## CCDC28A (Coiled-coil domain-containing protein 28A), Homo sapiens

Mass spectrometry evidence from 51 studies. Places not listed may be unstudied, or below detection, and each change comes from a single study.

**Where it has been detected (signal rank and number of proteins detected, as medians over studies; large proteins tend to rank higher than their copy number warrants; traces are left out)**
iPSC-derived neural stem cells  #490 of 1500 (1 study)
iPSC-derived neural stem cells (Homo sapiens with Zika virus)  #630 of 1500 (1 study)
iPSC-derived neural stem cells (Homo sapiens with Dengue virus)  #650 of 1500 (1 study)
colon organoids  #2900 of 6800 (1 study)
HMy2.C1R cells  #3600 of 7700 (1 study)
ovarian tumor  #3600 of 6400 (1 study)
entorhinal cortex  #3100 of 4800 (1 study)
iPSC-derived macrophages  #4300 of 9100 (1 study)
HFFF-TERT fibroblasts (Homo sapiens with human cytomegalovirus)  #3600 of 5800 (1 study)
NCI-H929 cells  #4500 of 8500 (1 study)
K562 cells  #4100 of 6300 (2 studies, 3300 to 4800)
PSN1 cells  #4900 of 8900 (1 study)
dermal microvascular endothelial cells  #4200 of 6500 (1 study)
LS180 cells  #5600 of 11000 (1 study)
JJN-3 cells  #4900 of 8400 (1 study)
prefrontal cortex  #5000 of 8500 (1 study)
jejunal enterocytes  #4300 of 6200 (1 study)
T-ALL cells  #4800 of 7500 (1 study)
HEK293 cells  #4800 of 7400 (4 studies, 2700 to 7400)
iPSC-derived cardiomyocytes  #5900 of 11000 (1 study)
RC-K8 cells  #5400 of 7800 (1 study)
A549 cells  #5500 of 7900 (1 study)
HEK293T cells  #5800 of 8600 (3 studies, 3000 to 6700)
induced pluripotent stem cells  #5900 of 8700 (2 studies, 5500 to 6300)
SK-MEL-28 cells  #7300 of 11000 (1 study)
HCT116 cells  #7400 of 11000 (1 study)
MDA-MB-468 cells  #7400 of 11000 (1 study)

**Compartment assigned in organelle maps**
cytosol, including cytoskeleton  HCC827 cells, NCI-H322 cells, U251 cells
plasma membrane  U2OS cells
nucleus  HEK293 cells

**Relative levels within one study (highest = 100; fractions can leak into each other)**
haematopoietic and lymphoid cancer cell lines 100, large intestine cancer cell lines 66, kidney cancer cell lines 59, stomach cancer cell lines 59, down to thyroid cancer cells 24
SEM cells cell surface 100, TOM-1 cells cell surface 12, SUP-B15 cells cell surface 11, KOPN-8 cells cell surface 8, down to BV-173 cells cell surface 3

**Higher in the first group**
human A431 epidermoid carcinoma cells | gefitinib (48 h) vs untreated, both with control siRNA | 1.4x (n=3)
human A431 epidermoid carcinoma cells | gefitinib (48 h) vs untreated, both with BCL6 siRNA | 1.3x (n=3)
human acute myeloid leukaemia cells | TGS1 knockdown vs control shRNA | 2.4x (n=3)
patient-derived GNS166 glioma stem cells cultured as adherent neural stem cell cultures | 5 µM FRB56 vs untreated | 2x (n=4)
human HEK293T cells | MG132 vs DMSO in complete medium | 3.1x (n=4)
human HEK293T cells | MG132 vs DMSO in cysteine-free medium | 2.4x (n=4)
human HFFF-TERT fibroblasts | MG132 (from 2 h after infection) vs no MG132, in vaccinia virus infection at 12 h | 1.3x (n=3)
human HMC3 microglial cells | Torin2 (24 h) vs DMSO | 1.6x (n=3)
induced hepatocytes differentiated from human iPSCs in culture vs human induced pluripotent stem cells | induced hepatocytes vs iPSCs, both control | 1.7x (n=5)
human Ff-I01 iPSCs differentiated into hepatocyte-like cells in 2D culture | day 17 of differentiation vs day 0 iPSCs | 2x (n=2)
human K562 cells | 10-fold excess cysteine vs complete medium (24 h) | 1.5x (n=4)
human LX2 hepatic stellate cells | A-83-01 vs no inhibitor, both with TGFb | 1.7x (n=3)
human MDA-MB-231 breast cancer cells | palbociclib (7 days) vs DMSO, in serum-containing medium | 1.4x (n=2)
human MM.1S multiple myeloma cells | palbociclib (24 h) vs DMSO | 1.3x (n=2)
human OPM2 multiple myeloma cells | 3 nM carfilzomib (16 h) vs DMSO | 1.8x (n=3)

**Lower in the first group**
adrenal gland tissue from children | adrenocortical tumour vs normal adrenal tissue | 1.6x (n=32)
human HEK293T cells | chronic heat stress 39 °C for 4 days vs 37 °C, Hsp90α knockout | 1.6x (n=3)
human HepG2 hepatoma cells | acetaminophen vs DMSO vehicle | 1.8x (n=3)
human HepG2 hepatoma cells | diclofenac vs DMSO vehicle | 1.5x (n=3)
H9 human embryonic stem cells differentiating into induced neurons by NGN2 induction | day 1 vs day 0 of neuronal differentiation | 1.5x (n=2)
H9 human embryonic stem cells differentiating into induced neurons by NGN2 induction | day 8 vs day 0 of neuronal differentiation | 1.4x (n=2)
H9 human embryonic stem cells differentiating into induced neurons by NGN2 induction | day 10 vs day 0 of neuronal differentiation | 1.5x (n=2)
H9 human embryonic stem cells differentiating into induced neurons by NGN2 induction | day 12 vs day 0 of neuronal differentiation | 1.6x (n=2)
human iPSC-derived cells carrying doxycycline-inducible NGN2, cultured feeder-free | day 7 of neuronal induction vs undifferentiated iPSCs | quantified only in iPSC (n=3)
human iPSC-derived cells carrying doxycycline-inducible NGN2, cultured feeder-free | day 14 of neuronal induction vs undifferentiated iPSCs | quantified only in iPSC (n=3)
human Ff-I01 iPSCs differentiated into hepatocyte-like cells in 2D culture | day 4 of differentiation vs day 0 iPSCs | 2.1x (n=2)
human LX-2 hepatic stellate cell line lysates | TGF-β1 vs untreated | 2.5x (n=6)
human MM.1S multiple myeloma cells | E14 (1 µM, 18 h) vs DMSO | 2.2x (n=4)
human induced pluripotent stem cell-derived retinal pigment epithelium monolayers | 12 h after enzymatic dissociation vs undissociated monolayer | 1.6x (n=3)
human induced pluripotent stem cell-derived retinal pigment epithelium monolayers | 48 h after enzymatic dissociation vs undissociated monolayer | 1.3x (n=3)
in vitro differentiated human SGBS adipocytes | 10 µM TBBPA vs DMSO (8 days) | 1.9x (n=4)
in vitro differentiated human SGBS adipocytes | 10 µM TCBPA vs DMSO (8 days) | 1.5x (n=4)

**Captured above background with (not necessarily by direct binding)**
streptavidin pull-downs from human HEK293T (Flp-In T-REx 293) cells with tetracycline-induced expression of the biotin ligase BirA*, grown with biotin | PSMA4-BirA* pull-down vs BirA* alone | 2.5x (n=4)
streptavidin pull-downs from human HEK293 T-REx cells expressing BirA*-FLAG fusions, induced with tetracycline and treated with biotin | EPHA2-BirA*-FLAG BioID vs YFP-BirA*-FLAG control | 8x (n=3)